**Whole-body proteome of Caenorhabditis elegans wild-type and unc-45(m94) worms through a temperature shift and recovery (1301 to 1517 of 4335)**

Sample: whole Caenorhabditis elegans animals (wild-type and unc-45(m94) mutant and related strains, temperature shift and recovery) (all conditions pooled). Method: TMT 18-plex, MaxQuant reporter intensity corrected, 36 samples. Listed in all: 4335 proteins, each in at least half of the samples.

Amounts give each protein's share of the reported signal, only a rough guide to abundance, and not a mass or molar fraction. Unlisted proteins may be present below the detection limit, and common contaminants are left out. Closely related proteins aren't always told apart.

Ubiquitin-conjugating enzyme E2 ubc-18 (ubc-18) [Q21633]: 140 ppm; Acyl carrier protein (ndab-2) [Q20122]: 140 ppm; S-formylglutathione hydrolase (CELE_Y48G10A.1) [G5EF86]: 140 ppm; HotDog ACOT-type domain-containing protein (CELE_T07D3.9) [O16725]: 140 ppm; RRM domain-containing protein (rbm-28) [O62325]: 140 ppm; Uncharacterized protein (tag-18) [Q22508]: 140 ppm; Prion-like-(Q/N-rich)-domain-bearing protein (pqn-53) [Q21793]: 140 ppm; Paxillin homolog 1 (pxl-1) [Q09476]: 140 ppm; Sulfurtransferase (mpst-3) [Q9XTW9]: 140 ppm; Glutathione S-transferase 4 (gst-4) [Q21355]: 140 ppm; Ethanolamine-phosphate phospho-lyase homolog 1 (eppl-1) [P91408]: 140 ppm; Peptidyl-prolyl cis-trans isomerase 6 (cyn-6) [P52014]: 140 ppm; Transforming acid coiled-coil-containing protein 1 (tac-1) [G5ECG0]: 140 ppm; NADH dehydrogenase [ubiquinone] 1 alpha subcomplex subunit 12 (CELE_Y116A8C.30) [Q9U2S7]: 140 ppm; DNA-directed RNA polymerases I and III subunit RPAC1 (rpac-40) [Q9UAY9]: 140 ppm; Protein lgg-1 (lgg-1) [Q09490]: 140 ppm; Ribosome-recycling factor, mitochondrial (mrrf-1) [P91478]: 140 ppm; Transthyretin-like family protein (ttr-14) [Q22192]: 140 ppm; AP-1 complex subunit gamma (apg-1) [Q8WQB3]: 140 ppm; Saposin B-type domain-containing protein (spp-2) [Q8MPX7]: 140 ppm; ShKT domain-containing protein (tag-297) [G5EFR0]: 140 ppm; MIR domain-containing protein (CELE_R12E2.13) [O61793]: 140 ppm; AP-2 complex subunit mu (dpy-23) [P35603]: 140 ppm; RRM domain-containing protein (hrpu-2) [G4SPY1]: 140 ppm; Mitochondrial Ribosomal Protein, Large (mrpl-39) [Q4W5T0]: 140 ppm; B box-type domain-containing protein (nhl-2) [Q19818]: 140 ppm.
Serine/threonine-protein phosphatase 2A regulatory subunit sur-6 (sur-6) [G5EDR3]: 140 ppm; Amine oxidase domain-containing protein (glf-1) [G5ECS4]: 140 ppm; SUMO-activating enzyme subunit aos-1 (aos-1) [Q17820]: 140 ppm; PABS domain-containing protein (spds-1) [G5EFG3]: 140 ppm; U6 snRNA-associated Sm-like protein LSm7 (lsm-7) [Q23543]: 140 ppm; Putative tricarboxylate transport protein, mitochondrial (K11H3.3) [P34519]: 140 ppm; protein-synthesizing GTPase (tufm-2) [G5EDF5]: 140 ppm; Mitochondrial 2-oxoglutarate/malate carrier protein (misc-1) [P90992]: 140 ppm; Histone acetyltransferase lsy-12 (lsy-12) [K8ERR8]: 140 ppm; UPF0376 protein F10G2.1 (F10G2.1) [Q22957]: 140 ppm; Uncharacterized protein K12H4.5 (K12H4.5) [P34526]: 140 ppm; Calcium-transporting ATPase (mca-3) [Q8MXS0]: 140 ppm; Cysteine synthase 3 (cysl-3) [O01592]: 140 ppm; Pre-mRNA-processing factor 17 (prp-17) [O44729]: 140 ppm; Nuclear pore complex protein npp-16 (npp-16) [Q7K6X4]: 140 ppm; Leucine-rich repeat-containing protein (C56A3.5) [Q18877]: 140 ppm; Nematode Specific Peptide family (nsph-3.1) [Q9XW38]: 140 ppm; Cytidine deaminase (cdd-2) [Q20628]: 140 ppm; Mitotic checkpoint protein bub-3 (bub-3) [Q9XWH0]: 140 ppm; ENTH domain-containing protein (epn-1) [Q9BI72]: 140 ppm; Skp1-related protein (skr-2) [G5EDD8]: 140 ppm; Mitochondrial import inner membrane translocase subunit Tim10 (tin-10) [Q9Y0V6]: 140 ppm; 60S ribosomal export protein NMD3 (CELE_T25G3.3) [Q22792]: 140 ppm; MD-2-related lipid-recognition domain-containing protein (C17F4.7) [Q9BKP8]: 140 ppm; tRNA (uracil(54)-C(5))-methyltransferase (trm-2a) [Q9N5L0]: 140 ppm; Exportin-7 (xpo-7) [Q18476]: 140 ppm.
CaDmium Responsive (cdr-4) [G5EDZ7]: 140 ppm; Remorin_C domain-containing protein (hpo-32) [P91017]: 140 ppm; Tubulin-specific chaperone A (tbca-1) [Q95XR1]: 140 ppm; C3H1-type domain-containing protein (CELE_Y53G8AR.9) [Q9N3F7]: 130 ppm; tRNA-dihydrouridine(47) synthase (CELE_Y37E11B.5) [Q9TYN2]: 130 ppm; Large ribosomal subunit protein bL28m (mrpl-28) [O76606]: 130 ppm; DUF1080 domain-containing protein (pqn-52) [G4SL51]: 130 ppm; DUF19 domain-containing protein (CELE_D1086.6) [O17729]: 130 ppm; 60S ribosome subunit biogenesis protein NIP7 homolog (C43E11.9) [P91154]: 130 ppm; ATP synthase F(0) complex subunit e, mitochondrial (CELE_R04F11.2) [Q21732]: 130 ppm; Ras-related protein rab-11.1 (rab-11.1) [O01803]: 130 ppm; Actin-related protein 3 (arx-1) [Q9N4I0]: 130 ppm; 3'(2'),5'-bisphosphate nucleotidase 1 (bpnt-1) [Q23493]: 130 ppm; WD_REPEATS_REGION domain-containing protein (pwp-1) [Q9NAQ2]: 130 ppm; DNA replication licensing factor mcm-4 (mcm-4) [Q95XQ8]: 130 ppm; Fatty acid-binding protein homolog 1 (lbp-1) [Q20223]: 130 ppm; Uncharacterized GTP-binding protein C02F5.3 (C02F5.3) [P34280]: 130 ppm; UV excision repair protein RAD23 (rad-23) [Q23451]: 130 ppm; Palmitoyl-CoA hydrolase (C17C3.1) [B0M0L9]: 130 ppm; Proteasome activator complex subunit 4 (C14C10.5) [N1NTN5]: 130 ppm; Large ribosomal subunit protein mL54 (mrpl-54) [O17839]: 130 ppm; Probable ATP synthase subunit g 2, mitochondrial (asg-2) [Q18803]: 130 ppm; Importin N-terminal domain-containing protein (xpo-1) [Q23089]: 130 ppm; AT hook Transcription Factor family (attf-2) [O17406]: 130 ppm; Small ribosomal subunit protein uS5m (mrps-5) [Q93425]: 130 ppm; Transthyretin-like family protein (ttr-31) [Q93805]: 130 ppm.
Pre-RNA processing 21 (prp-21) [G5ECL3]: 130 ppm; FACT complex subunit ssrp1-B (hmg-3) [O01683]: 130 ppm; CHK kinase-like domain-containing protein (CELE_H06H21.8) [Q7YXH1]: 130 ppm; Ankyrin repeat and KH domain-containing protein mask-1 (mask-1) [Q21920]: 130 ppm; Secreted protein (CELE_F40F8.5) [H2L296]: 130 ppm; Probable ubiquitin-conjugating enzyme E2 7 (ubc-7) [P34477]: 130 ppm; Transcriptional regulatory protein (taco-1) [Q965T4]: 130 ppm; PH domain-containing protein (CELE_F42C5.9) [Q20329]: 130 ppm; Ground-like domain-containing protein (grd-3) [Q9TYW7]: 130 ppm; Acyl-CoA dehydrogenase family member 11 (acds-10) [O01590]: 130 ppm; WD_REPEATS_REGION domain-containing protein (CELE_Y45F10D.7) [O62477]: 130 ppm; ATP-dependent DNA helicase II subunit 2 (cku-80) [Q21829]: 130 ppm; cystathionine gamma-lyase (cth-1) [O45391]: 130 ppm; Very-long-chain 3-oxooacyl-coA reductase let-767 (let-767) [Q09517]: 130 ppm; Proteasome subunit beta type-1 (pbs-6) [P34286]: 130 ppm; RNA helicase (ddx-27) [Q95XM9]: 130 ppm; Putative H/ACA ribonucleoprotein complex subunit 2-like protein (Y48A6B.3) [Q9XXD4]: 130 ppm; Splicing factor U2AF 65 kDa subunit (uaf-1) [P90978]: 130 ppm; Probable urocanate hydratase (Y51H4A.7) [Q9NAE2]: 130 ppm; Mitochondrial import inner membrane translocase subunit Tim9 (tin-9.1) [Q17754]: 130 ppm; VWFA domain-containing protein (kola-4) [Q9XUT9]: 130 ppm; HMG box domain-containing protein (penr-1) [O16487]: 130 ppm; Cathepsin B-like cysteine proteinase 4 (cpr-4) [P43508]: 130 ppm; Homeobox protein cut-like (CELE_Y56A3A.7) [Q9U222]: 130 ppm; BTB domain-containing protein (CELE_F46G10.1) [Q20476]: 130 ppm; GEX Interacting protein (gei-15) [G4SI07]: 130 ppm.
Cuticle protein (CELE_E04F6.8) [Q19063]: 130 ppm; Ribulose-phosphate 3-epimerase (CELE_F08F8.7) [Q95ZW2]: 130 ppm; SH3 domain-containing protein (eps-8) [A0A061ACP8]: 130 ppm; B-box type zinc finger protein ncl-1 (ncl-1) [P34611]: 130 ppm; Adenylate kinase isoenzyme 1 (F38B2.4) [Q20140]: 130 ppm; 6-phosphofructo-2-kinase domain-containing protein (pfkb-1.1) [Q9N590]: 130 ppm; Zinc finger CCCH domain-containing protein 15 homolog (F27D4.4) [Q93618]: 130 ppm; Ribonuclease T2 protein rnst-2 (rnst-2) [O61887]: 130 ppm; G-protein regulator 2 (gpr-2/gpr-1) [Q03569]: 130 ppm; Uncharacterized protein (CELE_ZK1058.9) [C9IY22]: 130 ppm; Probable acyl-coenzyme A oxidase acox-1.5 (acox-1.5) [P34355]: 130 ppm; Delta(3,5)-Delta(2,4)-dienoyl-CoA isomerase, mitochondrial (CELE_F58A6.1) [Q20959]: 130 ppm; Probable replication factor C subunit 5 (F44B9.8) [P34429]: 130 ppm; Dynein light intermediate chain (dli-1) [G5ECK7]: 130 ppm; Embryonic developmental protein tofu-6 (tofu-6) [Q09293]: 130 ppm; Putative ribosomal protein S6 kinase alpha-2 (rskn-2) [Q18846]: 130 ppm; SGS domain-containing protein (CELE_D1054.3) [Q18949]: 130 ppm; Probable type I inositol 1,4,5-trisphosphate 5-phosphatase (ipp-5) [Q17848]: 130 ppm; Ground-like domain-containing protein (grd-5) [O16462]: 130 ppm; Tetratricopeptide repeat-containing protein trd-1 (trd-1) [P41842]: 130 ppm; Glycogenin-1 (gyg-1) [H2KYQ5]: 130 ppm; Uncharacterized protein (B0001.2) [Q17411]: 120 ppm; Uncharacterized protein byn-1 (byn-1) [Q20932]: 120 ppm; Probable sodium/potassium-transporting ATPase subunit beta-3 (nkb-3) [Q9XUY5]: 120 ppm; DNA-directed RNA polymerase I subunit RPA2 homolog (rpoa-2) [Q27493]: 120 ppm; Uterine Lumin Expressed/locailized (ule-5) [Q9XWT3]: 120 ppm.
Small ribosomal subunit protein uS2m (mrps-2) [O17004]: 120 ppm; Putative folylpolyglutamate synthase (F25B5.6) [Q09509]: 120 ppm; RanBP2-type domain-containing protein (npp-7) [P91457]: 120 ppm; Prostaglandin E synthase 2 (pges-2) [Q21925]: 120 ppm; Mitochondrial proton/calcium exchanger protein (letm-1) [Q9XVM0]: 120 ppm; Uncharacterized protein B0035.15 (B0035.15) [Q17439]: 120 ppm; HEAT repeat-containing protein 1 homolog (toe-1) [Q23495]: 120 ppm; EF-hand domain-containing protein (mlc-7) [Q69Z12]: 120 ppm; Disease resistance R13L4/SHOC-2-like LRR domain-containing protein (CELE_F56A8.3) [Q95ZS5]: 120 ppm; NudC domain-containing protein 1 (C44E4.5) [A6PVA1]: 120 ppm; ZP domain-containing protein (CELE_F52E1.14) [Q2PJ97]: 120 ppm; Probable small nuclear ribonucleoprotein-associated protein B (snr-2) [P91918]: 120 ppm; Large ribosomal subunit protein bL35m (mrpl-35) [Q21454]: 120 ppm; MICOS complex subunit MIC60-2 (immt-2) [Q9XXN2]: 120 ppm; RNA-binding protein FUS (fust-1) [A0A1N7SYQ6]: 120 ppm; RRM domain-containing protein (hrpf-2) [Q8MXR2]: 120 ppm; Glutamate--cysteine ligase (gcs-1) [Q20117]: 120 ppm; LOW QUALITY PROTEIN: titin (CELE_Y75B8A.13) [Q9XW69]: 120 ppm; DNA-directed RNA polymerase II subunit RPB2 (rpb-2) [Q10578]: 120 ppm; Coronin-like protein cor-1 (cor-1) [Q21624]: 120 ppm; Methionine aminopeptidase 1 (map-1) [Q965Y1]: 120 ppm; RIIa domain-containing protein (CELE_F39H12.3) [Q20199]: 120 ppm; DUF19 domain-containing protein (nspg-13) [Q95Y28]: 120 ppm; Thioredoxin domain-containing protein 9 (txdc-9) [Q11183]: 120 ppm; Eukaryotic translation initiation factor 6 (eif-6) [O62106]: 120 ppm; RWD domain-containing protein (CELE_T26E3.4) [O18131]: 120 ppm.
PAW domain-containing protein (CELE_Y50D4B.4) [A0A0K3ASH9]: 120 ppm; Delta(12) fatty acid desaturase fat-2 (fat-2) [G5EGA5]: 120 ppm; Proteasome component Ecm29 N-terminal domain-containing protein (ecps-1) [Q18983]: 120 ppm; Nascent polypeptide-associated complex subunit alpha-like UBA domain-containing protein (CELE_F13G3.10) [G5ECC1]: 120 ppm; Uncharacterized protein F54C8.7 (F54C8.7) [P34445]: 120 ppm; Homogentisate 1,2-dioxygenase (hgo-1) [Q9Y041]: 120 ppm; Glycine Rich Secreted Protein (grsp-4) [P91207]: 120 ppm; DeHydrogenases, Short chain (CELE_F32A5.8) [Q95QH4]: 120 ppm; Uncharacterized protein (CELE_K03B8.6) [Q21182]: 120 ppm; Tubulin alpha-3 chain (mec-12) [P91910]: 120 ppm; dUTP diphosphatase (dut-1) [G5EET2]: 120 ppm; NADH dehydrogenase [ubiquinone] 1 alpha subcomplex subunit 1 (ndua-1) [Q9U3H4]: 120 ppm; Probable U3 small nucleolar RNA-associated protein 11 (C16C10.2) [Q09462]: 120 ppm; Secreted protein (perm-2) [O44145]: 120 ppm; Cytochrome b5 heme-binding domain-containing protein (cytb-5.2) [O01816]: 120 ppm; Dehydrogenase/reductase SDR family member 4 (dhrs-4) [G5EGA6]: 120 ppm; glutathione transferase (gst-39) [Q9NAB0]: 120 ppm; DreBriN 1/DreBriN-like (Where Drebrin is from Developmentally REgulated BRaIN protein) family homolog (dbn-1) [Q9XUT0]: 120 ppm; Secreted protein (nspg-10) [Q19591]: 120 ppm; Nuclear cap-binding protein subunit 1 (ncbp-1) [O01763]: 120 ppm; Putative peroxisomal biogenesis factor 19 (prx-19) [P34453]: 120 ppm; DUF1513 domain-containing protein (CELE_K09E2.3) [Q21392]: 120 ppm; Small ribosomal subunit protein uS7m (mrps-7) [Q95Q11]: 120 ppm; PSP proline-rich domain-containing protein (sftb-2) [O16997]: 120 ppm; CDK5RAP3 protein homolog (cdkr-3) [Q9U2Y2]: 120 ppm; Large ribosomal subunit protein bL19m (mrpl-19) [Q95Y83]: 120 ppm.
Small ribosomal subunit protein mS29 (dap-3) [G5EFC8]: 120 ppm; Fungal lipase-type domain-containing protein (CELE_F28H7.3) [Q19891]: 120 ppm; Phosphoribosyltransferase domain-containing protein (C47B2.2) [Q9U3L5]: 120 ppm; Uncharacterized protein F23B12.7 (F23B12.7) [Q19753]: 120 ppm; Small ribosomal subunit protein mS23 (mrps-23) [P34748]: 120 ppm; Large ribosomal subunit protein uL15m (mrpl-15) [Q9BPN6]: 120 ppm; L-2-hydroxyglutarate dehydrogenase, mitochondrial (Y45G12B.3) [Q9N4Z0]: 120 ppm; Gut esterase 1 (ges-1) [Q04457]: 120 ppm; Vacuolar protein sorting-associated protein VTA1 homolog (CELE_T23G11.7) [O45812]: 120 ppm; Dynactin subunit 1 (dnc-1) [L8EC32]: 120 ppm; FHA domain-containing protein (edc-4) [Q8ITV7]: 120 ppm; Cytochrome c oxidase subunit 6A, mitochondrial (cox-6A) [Q20779]: 120 ppm; Ubiquitin fusion degradation protein 1 homolog (ufd-1) [Q19584]: 120 ppm; Probable S-adenosylmethionine synthase 4 (sams-4) [P50306]: 120 ppm; ATP synthase subunit delta, mitochondrial (F58F12.1) [Q09544]: 110 ppm; Large ribosomal subunit protein mL62 (mrpl-58) [Q95QC2]: 110 ppm; Chitin-binding domain protein cbd-1 (cbd-1) [O45599]: 110 ppm; NLPC_P60 domain-containing protein (CELE_H03A11.2) [G5EFE3]: 110 ppm; Uncharacterized protein R102.4 (R102.4) [Q21890]: 110 ppm; ER membrane protein complex subunit 1 (emc-1) [H2L0C0]: 110 ppm; Vacuolar protein sorting-associated protein 29 (vps-29) [Q9XVX5]: 110 ppm; Intron-binding protein aquarius (emb-4) [Q9U1Q7]: 110 ppm; long-chain-fatty-acid--CoA ligase (acs-17) [Q18660]: 110 ppm; WD_REPEATS_REGION domain-containing protein (CELE_Y39G10AR.9) [G4SF15]: 110 ppm; Conserved Edge Expressed protein (cee-1) [Q19824]: 110 ppm; Translocon-associated protein subunit alpha (trap-1) [Q95XT5]: 110 ppm.
Large ribosomal subunit protein uL3m (mrps-18C) [P49404]: 110 ppm; Cuticle collagen 19 (col-19) [P18835]: 110 ppm; mRNA stability protein (ensa-1) [Q9XU56]: 110 ppm; Nicalin (nra-2) [A5JYX8]: 110 ppm; Large ribosomal subunit protein uL18m (mrpl-18) [P34378]: 110 ppm; AB hydrolase-1 domain-containing protein (CELE_Y73C8B.3) [Q9N4E2]: 110 ppm; Putative metalloproteinase inhibitor tag-225 (tag-225) [Q21265]: 110 ppm; Nucleoside hydrolase (Y43F8C.13) [Q9XWN7]: 110 ppm; Carboxylesterase type B domain-containing protein (cest-25) [Q9BL43]: 110 ppm.